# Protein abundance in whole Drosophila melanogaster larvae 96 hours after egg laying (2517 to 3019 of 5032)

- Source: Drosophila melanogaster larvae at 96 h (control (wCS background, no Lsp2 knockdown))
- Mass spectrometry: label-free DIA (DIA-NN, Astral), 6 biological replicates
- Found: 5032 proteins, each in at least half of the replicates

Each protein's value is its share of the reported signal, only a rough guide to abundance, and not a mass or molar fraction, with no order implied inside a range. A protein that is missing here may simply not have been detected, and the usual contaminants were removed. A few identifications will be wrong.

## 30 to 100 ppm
312 (Mitochondrial assembly of ribosomal large subunit protein 1); A16 (LD10135p); AANATL4 (Arylalkylamine N-acetyltransferase-like 4); AdamTS-A (ADAM metallopeptidase with thrombospondin type 1 motif A, isoform B); alpha-Est10 (Carboxylic ester hydrolase); alpha-Est2 (Alpha-Esterase-2, isoform A); anon-21Cb (Uncharacterized protein, isoform D); anon-35F/36A (NIF3-like protein 1); anon-WO0118547.367 (3-oxoacyl-[acyl-carrier-protein] synthase); APC10 (Anaphase-promoting complex subunit 10); ArgRS-m (arginine--tRNA ligase); Arp3 (Actin-related protein 3); Arts (Artemis, isoform B); aru (Arouser, isoform A); Atg4a (Cysteine protease); ATP8A (Phospholipid-transporting ATPase); Bap55 (Brahma associated protein 55kD); barc (Barricade, isoform A); bbg (Big bang, isoform C); BcDNA:RH31685 (FI20128p1); Bin1 (Histone deacetylase complex subunit SAP18); bocks (LEM domain-containing protein Bocksbeutel); BOD1 (Biorientation defective 1, isoform E); Btnd (Biotinidase).
btz (Protein CASC3); Bub3 (Bub3, isoform A); Cadps (Calcium-dependent secretion activator); CalpB (Calpain-B); caps (Capricious, isoform E); car (Vacuolar protein sorting-associated protein 33A); Cdep (Chondrocyte-derived ezrin-like domain containing protein, isoform G); CG11017 (Uncharacterized protein, isoform F); CG11583 (Ribosome biogenesis protein BRX1 homolog); CG13191 (LYR motif-containing protein 2); CG14722 (WD repeat-containing protein 55 homolog); CG14762-RA (MIP14966p); CG17683 (Probable cytosolic Fe-S cluster assembly factor CG17683); CG18238 (GH28815p); CG33090 (Non-lysosomal glucosylceramidase); CG3364 (GH17623p); CG4646 (UPF0587 protein CG4646); CG5707-RA (MIP21537p); CG6316 (LD47413p); CG7647 (Carboxypeptidase); CG7872 (DnaJ homolog subfamily C member 25 homolog); CG8230 (Dymeclin); CG8745 (Alanine--glyoxylate aminotransferase 2-like); CG8858 (Proteasome-associated protein ECM29 homolog).
CG9332 (Glyoxylate reductase/hydroxypyruvate reductase); cin (Molybdenum cofactor synthesis protein cinnamon); ClpP (ATP-dependent Clp protease proteolytic subunit); Cnot4 (CCR4-NOT transcription complex subunit 4, isoform K); Cpr11A (Cuticular protein 11A); CSN3 (COP9 signalosome complex subunit 3); ct (Homeobox protein cut-like); CT10168 (GH05102p); CT19169 (GH09241p); CT21241 (FI21454p1); Cul4 (Cullin 4, isoform A); Cyp28d1 (Probable cytochrome P450 28d1); dare (NADPH:adrenodoxin oxidoreductase, mitochondrial); DCP1 (Decapping protein 1, isoform A); Dcr-2 (Endoribonuclease Dcr-2); DCTN3-p24 (CG9893 protein); Dmel\CG10031 (BPTI/Kunitz inhibitor domain-containing protein); Dmel\CG10237 (MIP27352p); Dmel\CG11474 (Sugar phosphate phosphatase); Dmel\CG12213 (Uncharacterized protein, isoform C); Dmel\CG12926 (FI02944p); Dmel\CG13531 (Uncharacterized protein, isoform B); Dmel\CG15514 (Uncharacterized protein, isoform B); Dmel\CG16727 (LP02775p).
Dmel\CG17168 (RE68879p); Dmel\CG17928 (Cytochrome b5-related protein); Dmel\CG3071 (U3 small nucleolar RNA-associated protein 15 homolog); Dmel\CG33493 (Uncharacterized protein, isoform B); Dmel\CG3511 (peptidylprolyl isomerase); Dmel\CG43346 (LD39232p2); Dmel\CG4607 (RH58543p); Dmel\CG6013 (GH10002p); Dmel\CG6656 (GH19849p); Dmel\CG6830 (RE03989p); Dmel\CG8475 (Phosphorylase b kinase regulatory subunit); Dmel\CG9391 (Inositol-1-monophosphatase); Dpit47 (DNA polymerase interacting tetratricopeptide repeat-containing, protein of 47 kDa); dre4 (FACT complex subunit spt16); egl (Egalitarian, isoform B); eIF2Bbeta (Translation initiation factor eIF2B subunit beta); Elp5 (Elongator complex protein 5); emei (Emei); Ent2 (Equilibrative nucleoside transporter 2, isoform A); FBgn 33734 (LD23856p); fdl (Probable beta-hexosaminidase fdl); Fkbp14 (peptidylprolyl isomerase); flap (Flapper, isoform A); flfl (Serine/threonine-protein phosphatase 4 regulatory subunit 3).
fra (Frazzled, isoform C); frac (Faulty attraction, isoform F); g (AP-3 complex subunit delta); GAA1 (Glycosylphosphatidylinositol anchor attachment 1); Gbs-76A (Glycogen-binding subunit 76A); Glg1 (Golgi complex-localized glycoprotein 1, isoform B); gry (Trafficking protein particle complex subunit 11); HDAC1 (Histone deacetylase HDAC1); Hmbs (hydroxymethylbilane synthase); Idgf3 (Chitinase-like protein Idgf3); Ifrd1 (Interferon-related developmental regulator 1); IntS3 (Integrator complex subunit 3); iPLA2-VIA (phospholipase A2); Ipp (Inositol polyphosphate 1-phosphatase); Jon65Ai (Jonah 65Ai, isoform A); l(2)03659 (Probable multidrug resistance-associated protein lethal(2)03659); l(2)05287 (FI12406p); LeuRS-m (leucine--tRNA ligase); lqfR (Liquid facets-Related, isoform D); LRP1 (LDL receptor protein 1, isoform F); Ltn1 (E3 ubiquitin-protein ligase listerin); MCTS1 (Malignant T-cell-amplified sequence 1 homolog); mEFG1 (Elongation factor G, mitochondrial); milt (Trafficking kinesin-binding protein milt).
mle (Dosage compensation regulator mle); Mms19 (MMS19 nucleotide excision repair protein); mRpL11 (Large ribosomal subunit protein uL11m); mRpL45 (Large ribosomal subunit protein mL45); mRpS29 (Small ribosomal subunit protein mS29); Nca (Neurocalcin homolog); ncm (Pre-mRNA-splicing factor CWC22 homolog); Nepl21 (Neprilysin-like 21); nito (RNA-binding protein spenito); Non1 (Nucleolar GTP-binding protein 1); Nuak (Nuak1 ortholog, isoform I); O-fut1 (GDP-fucose protein O-fucosyltransferase 1); Orcokinin (GEO08248p1); Paf-AHalpha (Platelet-activating factor acetylhydrolase IB subunit beta homolog); Pcp (Pupal cuticle protein); peng (Protein penguin); Pex16 (Peroxisomal membrane protein PEX16); Pgant2 (Polypeptide N-acetylgalactosaminyltransferase 2); Pi4KIIIalpha (1-phosphatidylinositol 4-kinase); PIG-B (GPI mannosyltransferase 3); Pkn (protein kinase C); Pld3 (GM01519p); PNKP (FI07206p); Polr2C (DNA-directed RNA polymerase II subunit RPB3).
Polr3B (DNA-directed RNA polymerase III subunit RPC2); Pp4-19C (Serine/threonine-protein phosphatase 4 catalytic subunit); Pxd (Peroxidase); qkr58E-1 (Quaking related 58E-1, isoform D); Rab14 (Ras-related protein Rab-14); Rap2l (small monomeric GTPase); raptor (Raptor, isoform B); Rat1 (5'-3' exoribonuclease 2 homolog); Rbpn-5 (LD23155p); Rcc1 (Regulator of chromosome condensation); robl (Dynein light chain roadblock); sals (GH01093p); SamDC (S-adenosylmethionine decarboxylase proenzyme); schlank (LD18904p); Sec5 (Exocyst complex component 2); SelR (Methionine-R-sulfoxide reductase B1); sif (Still life, isoform Q); sktl (Phosphatidylinositol 4-phosphate 5-kinase type-1 sktl); sky (GTPase-activating protein skywalker); slmb (Supernumerary limbs, isoform B); Smg5 (LD36341p); sowah (Sosondowah, isoform G); SPH97 (Peptidase S1 domain-containing protein); sqh (Myosin regulatory light chain sqh).
Ssrp (FACT complex subunit Ssrp1); Su(var)2-HP2 (Su(Var)2-HP2, isoform A); Tap42 (LD07294p); TBPH (TAR DNA-binding protein 43); Tdrd3 (Survival of motor neuron-related-splicing factor 30); tho2 (THO complex subunit 2); TM9SF2 (Transmembrane 9 superfamily member); Ts (Thymidylate synthase); Tsf2 (Transferrin 2); Tsp96F (Tetraspanin); Tsr1 (Pre-rRNA-processing protein TSR1 homolog); Ttc7 (Tetratricopeptide repeat domain 7, isoform A); TyrRS-m (Tyrosine--tRNA ligase, mitochondrial); U2af50 (Splicing factor U2AF 50 kDa subunit); Uba3 (Nedd8-activating enzyme E1 catalytic subunit); Uba5 (Ubiquitin-like modifier-activating enzyme 5); Ube4B (Ubiquitin conjugation factor E4 B); Upf1 (Regulator of nonsense transcripts 1 homolog); v (Tryptophan 2,3-dioxygenase); Vps36 (Vacuolar protein-sorting-associated protein 36); WASp (RE12101p); wrd (Serine/threonine protein phosphatase 2A regulatory subunit); yata (N-terminal kinase-like protein); yellow-d (Bee-milk protein).
Zpr1 (Zinc finger protein ZPR1).

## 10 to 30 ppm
6959 (Uncharacterized protein, isoform A); Akt (RAC serine/threonine-protein kinase); Alg2 (Alpha-1,3/1,6-mannosyltransferase ALG2); alph (Alphabet, isoform A); Ankrd49 (Ankyrin repeat domain-containing protein 49); anon-WO0118547.182 (Uncharacterized protein, isoform F); anon-WO0140519.201 (LD40944p); anon-WO0172774.118 (LD21662p); anox (Acyl-CoA-binding domain-containing protein 6); Ant2 (ADP/ATP translocase); Arl5 (ADP-ribosylation factor-like 5); Arp10 (Actin-related protein 10, isoform A); Asator (Asator, isoform I); Atg18a (Autophagy-related 18a, isoform E); AttC (Attacin-C); aux (non-specific serine/threonine protein kinase); BcDNA:LD06317 (GEO05053p1); BcDNA:RH70154 (FI09204p); Bet1 (Blocked early in transport 1, isoform A); betaG (IP10750p); BG:DS00941.15 (Uncharacterized protein); blanks (Blanks); Brat1 (Integrator complex assembly factor Brat1).
c12.1 (Protein CWC15 homolog); Cad87A (Cadherin-87A); Cals (Calsyntenin-1); CanB2 (Calcineurin subunit B type 2); Cbp53E (Calbindin-32); Cdk5 (Cyclin-dependent kinase 5 homolog); Cdk7 (Cyclin-dependent kinase 7); ced-6 (PTB domain-containing adapter protein ced-6); CG12258 (LD33178p); CG12815 (Uncharacterized protein, isoform E); CG1307 (Probable peptidyl-tRNA hydrolase 2); CG13513 (IP04672p); CG15014 (THUMP domain-containing protein 1 homolog); CG15407 (FI02831p); CG17338 (LD28489p); CG2061 (LanC-like protein 3 homolog); CG31035 (WD repeat-containing protein 44); CG31653 (Uncharacterized protein, isoform G); CG32281 (tRNA (guanine(37)-N(1))-methyltransferase); CG3430 (Mini-chromosome maintenance complex-binding protein); CG5412 (Esterase CG5412); CG6108 (Uncharacterized protein, isoform O); CG6448 (Uncharacterized protein, isoform K).
CG6712 (Probable ribosome production factor 1); CG6951 (Probable deoxycytidylate deaminase); CG8775 (glutamyl aminopeptidase); cg9143 (RNA helicase); CG9853 (Golgi to ER traffic protein 4 homolog); chb (CLIP-associating protein); chico (Insulin receptor substrate 1); Cht9 (Chitinase 9); Ciao1 (Probable cytosolic iron-sulfur protein assembly protein Ciao1); cindr (CIN85 and CD2AP related, isoform J); cN-IIIB (7-methylguanosine phosphate-specific 5'-nucleotidase); Cog2 (Conserved oligomeric Golgi complex subunit 2); comt (Vesicle-fusing ATPase 1); cpx (Complexin); crb (Crumbs, isoform C); CstF50 (Cleavage stimulation factor 50 kDa subunit); CT16527 (GH04232p); Ctu1 (Cytoplasmic tRNA 2-thiolation protein 1); Cyp4p1 (Cytochrome P450 4p1); Cyp9b1 (Cytochrome P450 9b1); Dcps (m7GpppX diphosphatase); DCTN4-p62 (Dynactin subunit 4); Dhdds (Alkyl transferase).
Dmac2 (Distal membrane arm assembly component 2); Dmel\CG10182 (RE58966p); Dmel\CG10211 (LD42267p); Dmel\CG10333 (RNA helicase); Dmel\CG10413 (Solute carrier family 12 member 9); Dmel\CG10472 (RE65433p); Dmel\CG10621 (FI01821p); Dmel\CG10660 (Uncharacterized protein, isoform B); Dmel\CG10799 (IP16508p); Dmel\CG10877 (LP04613p); Dmel\CG10912 (GH07575p); Dmel\CG1092 (RE36666p); Dmel\CG11127 (GH12965p); Dmel\CG11241 (Alanine--glyoxylate aminotransferase 2, mitochondrial); Dmel\CG11400 (GH01142p); Dmel\CG11550 (CRAL-TRIO domain-containing protein); Dmel\CG11737 (RE12402p); Dmel\CG11882 (FI15955p1); Dmel\CG11920 (FI08810p); Dmel\CG12499 (Nucleolar pre-ribosomal-associated protein 1); Dmel\CG13097 (U3 small nucleolar ribonucleoprotein protein MPP10); Dmel\CG14285 (Uncharacterized protein); Dmel\CG14615 (RE68036p).
Dmel\CG14712 (LD43047p); Dmel\CG14933 (GH09228p1); Dmel\CG1513 (Oxysterol-binding protein); Dmel\CG1671 (LD47550p); Dmel\CG16812 (LD36945p); Dmel\CG17121 (RH48101p); Dmel\CG17493 (Uncharacterized protein, isoform B); Dmel\CG17752 (LP04053p); Dmel\CG18135 (Uncharacterized protein, isoform D); Dmel\CG18477 (LP15124p); Dmel\CG2059 (sn-1-specific diacylglycerol lipase ABHD11); Dmel\CG2186 (Uncharacterized protein, isoform C); Dmel\CG31436 (IP12392p); Dmel\CG33012 (Peptidase M28 domain-containing protein); Dmel\CG3534 (Xylulose kinase); Dmel\CG3719 (EG:132E8.3 protein); Dmel\CG3803 (RE54691p); Dmel\CG3909 (Uncharacterized protein); Dmel\CG4332 (Lipid scramblase CLPTM1L); Dmel\CG46385 (polynucleotide adenylyltransferase); Dmel\CG4957 (Transcriptional regulatory protein); Dmel\CG5114 (GM02567p); Dmel\CG5290 (FI02004p).
Dmel\CG5510 (RE50040p); Dmel\CG5726 (RE28271p); Dmel\CG5793 (oxaloacetate tautomerase); Dmel\CG5854 (LD23561p); Dmel\CG6040 (Serine-rich adhesin for platelets); Dmel\CG6583 (FI02817p); Dmel\CG6937 (RRM domain-containing protein); Dmel\CG7011 (Endoplasmic reticulum-Golgi intermediate compartment protein 3); Dmel\CG7168 (LD28404p); Dmel\CG7781 (GEO08076p1); Dmel\CG8003 (LD35289p); Dmel\CG8379 (LD33793p); Dmel\CG8441 (LD38910p); Dmel\CG8468 (SD10469p); Dmel\CG8578 (LD07988p); Dmel\CG9372 (Phenoloxidase-activating factor 2); Dmel\CG9896 (RE45066p); Dmel\CG9953 (Serine protease K12H4.7); DmRH27 (RNA helicase); dnc (3',5'-cyclic-AMP phosphodiesterase, isoform I); Dpm1 (Dolichol-phosphate mannosyltransferase subunit 1); dsh (Segment polarity protein dishevelled); Dsor1 (Dual specificity mitogen-activated protein kinase kinase dSOR1).
Dsp1 (High mobility group protein DSP1); Dys (Dystrophin, isoforms A/C/F/G/H); ea (Serine protease ea); eas (Ethanolamine kinase); eater (Eater); Edc3 (Enhancer of mRNA-decapping protein 3); Efa6 (PH and SEC7 domain-containing protein); eIF6 (Eukaryotic translation initiation factor 6); Elp1 (Elongator complex protein 1); EMC4 (ER membrane protein complex subunit 4); EMC8-9 (ER membrane protein complex subunit 8/9 homolog); FAM21 (WASH complex subunit 2); Fen1 (Flap endonuclease 1); Fer2LCH (Ferritin light chain); Flacc (Fl(2)d-associated complex component); frj (Membrane-bound acylglycerophosphatidylinositol O-acyltransferase frj); fry (Furry, isoform G); fs(2)ltoPP43 (Female sterile (2) ltoPP43, isoform B); Fur1 (Furin-like protease 1, isoform 1-CRR); galla-2 (MIP18 family protein galla-2); GatA (Glutamyl-tRNA(Gln) amidotransferase subunit A, mitochondrial); GATAe (GATAe, isoform B); Gbp3 (GEO08278p1).
gig (Gigas, isoform B); GNBP3 (Gram-negative bacteria-binding protein 3); goe (Protein gone early); Gp150 (Gp150, isoform E); GPHR (Golgi pH regulator); Grip91 (Gamma-tubulin complex component 3); heph (Hephaestus, isoform W); Hnf4 (Transcription factor HNF-4 homolog); hng1 (CG9437 protein); hrg (polynucleotide adenylyltransferase); HSP20 (NudC domain-containing protein 1); Hsp22 (Heat shock protein 22); htt (Huntingtin, isoform A); Idgf5 (Chitinase-like protein Idgf5); ihog (Interference hedgehog); Indy (Protein I'm not dead yet); Ipo9 (Importin-9); Iswi (Chromatin-remodeling complex ATPase chain Iswi); Jarid2 (Jumonji, AT rich interactive domain protein 2); Jhbp14 (BcDNA.GH05536); Kank (Kank, isoform D); Klp98A (Kinesin-like protein Klp98A); kri (Uracil phosphoribosyltransferase homolog).
l(2)tid (DnaJ homolog l(2)tid, mitochondrial); l(3)87Df (Cytochrome c oxidase assembly protein COX20, mitochondrial); Lac (Lachesin); Lamtor1 (Ragulator complex protein LAMTOR1); Larp4B (La-related protein Larp4B); LD24471 (LD24471p); ldbr (Lariat debranching enzyme); Lsm12a (LSM12 homolog A); Mad1 (FI09619p); Mal-A5 (alpha-glucosidase); mbc (Myoblast city, isoform B); MBD-R2 (Protein MBD-R2); Mbs (Myosin binding subunit, isoform L); MED26 (Mediator of RNA polymerase II transcription subunit 26); MESK2 (GH02495p); mino (BcDNA.GH07066); mon2 (Protein MON2 homolog); MP1 (Melanization protease 1); Mpv17 (Mitochondrial inner membrane protein Mpv17); mRpL53 (Large ribosomal subunit protein mL53); mRpL9 (Large ribosomal subunit protein bL9m); mRpS11 (Mitochondrial ribosomal protein S11); mRRF1 (Ribosome-recycling factor, mitochondrial).
MTA1-like (Metastasis associated 1-like, isoform D); Mulk (Acylglycerol kinase, mitochondrial); Mvd (Diphosphomevalonate decarboxylase); MYPT-75D (Myosin phosphatase targeting subunit 75D, isoform B); Nep7 (Neprilysin 7); Nfs1 (Cysteine desulfurase, mitochondrial); Nipped-B (Nipped-B protein); noi (Splicing factor 3A subunit 3); Non3 (Ribosome production factor 2 homolog); Not10 (CCR4-NOT transcription complex subunit 10); Npc2g (Niemann-Pick type C-2g, isoform A); Nup107 (Nuclear pore complex protein Nup107); Nup133 (Nuclear pore complex protein Nup133); Nup154 (Nuclear pore complex protein Nup154); Nup214 (Nuclear pore complex protein Nup214); Nup58 (Nuclear pore complex protein Nup58); Oadh (Probable 2-oxoadipate dehydrogenase complex component E1 homolog); obe (Obelus); ome (Venom dipeptidyl peptidase 4); orion (Lethal (1) G0193, isoform B); p120ctn (Adherens junction protein p120); p47 (GH01724p); Pak (Serine/threonine-protein kinase Pak).
Patj (Patj homolog); Pdcd4 (Programmed cell death protein 4); Pde1c (Phosphodiesterase); pea (ATP-dependent RNA helicase DHX8); pelo (Protein pelota); Pgant4 (N-acetylgalactosaminyltransferase 4); PhKgamma (phosphorylase kinase); PI31 (Proteasome inhibitor PI31 subunit); Pi3K68D (LD28067p); pins (LD33695p); Pkcdelta (Protein kinase C delta, isoform E); PNPase (polyribonucleotide nucleotidyltransferase); POLDIP2 (GH11824p); Polr2H (DNA-directed RNA polymerases I, II, and III subunit RPABC3); Pp2B-14D (Serine/threonine-protein phosphatase 2B catalytic subunit 2); Ppcs (Phosphopantothenoylcysteine synthetase, isoform C); Prestin (FI18412p1); Prp31 (U4/U6 small nuclear ribonucleoprotein Prp31); Ptp10D (Tyrosine-protein phosphatase 10D); PTPMT1 (Phosphatidylglycerophosphatase and protein-tyrosine phosphatase 1); Rab39 (FI07418p); RagC-D (GH16429p); rb (AP-3 complex subunit beta).
Rbf (Retinoblastoma family protein); Rcd1 (Reduction in Cnn dots 1, isoform E); Reg-2 (Rhythmically expressed gene 2 protein); Rhau (RNA helicase); RhoGEF3 (Rho guanine nucleotide exchange factor 3, isoform L); RIC-3 (RIC3 acetylcholine receptor chaperone, isoform C); ric8a (Chaperone Ric-8); Rint1 (RINT1-like protein); rogdi (Protein rogdi); row (Relative of woc, isoform C); Rrp5 (rRNA biogenesis protein RRP5); rswl (Mitochondrial ribonuclease P protein 1 homolog); RtcB (RNA-splicing ligase RtcB homolog); sas (Putative epidermal cell surface receptor); SCAR (Wiskott-Aldrich syndrome protein family member); sds22 (Dynein axonemal assembly factor 1 homolog); sgl (UDP-glucose 6-dehydrogenase); Sgs5bis (Sgs5bis); Sgsf (Seminal fluid protein); shg (DE-cadherin); SmD3 (Small nuclear ribonucleoprotein Sm D3); Smyd4-4 (SET and MYND domain-containing protein 4); Smyd5 (Histone-lysine N-trimethyltransferase SMYD5).
snRNP-U1-70K (U1 small nuclear ribonucleoprotein 70 kDa); SP1029 (Aminopeptidase); Ssl1 (General transcription factor IIH subunit); stai (RH02809p); ste24a (CAAX prenyl protease); Svil (Supervillin, isoform AE); Sxl (Protein sex-lethal); Syn (Synapsin, isoform D); Syx18 (Syntaxin-18); TfIIB (Transcription initiation factor IIB); Tmem63 (Mechanosensitive cation channel Tmem63); Tmlh (Trimethyllysine dioxygenase, mitochondrial); Tomosyn (Tomosyn, isoform C); trc (Serine/threonine-protein kinase tricornered); Trmt6 (tRNA (adenine(58)-N(1))-methyltransferase non-catalytic subunit TRM6); tyf (Twenty-four, isoform B); Uba2 (SUMO-activating enzyme subunit); Ugt301D1 (UDP-glucuronosyltransferase); Ugt36A1 (IP04436p); Upf3 (FI21285p1); usp (Protein ultraspiracle); Usp30 (Ubiquitin carboxyl-terminal hydrolase 30 homolog); Vamp7 (Vesicle-associated membrane protein 7).
Vdup1 (FI21816p1); vir-1 (GH02216p); Vps8 (Vacuolar protein sorting-associated protein 8 homolog); Vti1a (LD27967p); Wdr62 (WD repeat domain 62, isoform C); wmd (Serine-threonine kinase receptor-associated protein); yellow-b (Protein yellow); Yod1 (Ubiquitin thioesterase Otu1); Zip89B (FI18611p1); Ziz (Zizimin, isoform D); Zw10 (Centromere/kinetochore protein zw10).